Cricetulus griseus Fat1 (FAT atypical cadherin 1)

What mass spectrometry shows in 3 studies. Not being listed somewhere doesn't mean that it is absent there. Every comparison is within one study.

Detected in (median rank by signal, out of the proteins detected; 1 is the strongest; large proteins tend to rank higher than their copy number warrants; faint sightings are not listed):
* CHO-K1GS cells | #1500 of 4700 (1 study)
* CHO-K1 cells | #2000 of 5000 (2 studies, 810 to 3200)

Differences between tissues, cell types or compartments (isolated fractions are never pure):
* Cricetulus griseus CHO-K1 cells | small extracellular vesicles vs microvesicles, late death phase | quantified only in EV late death (n=2)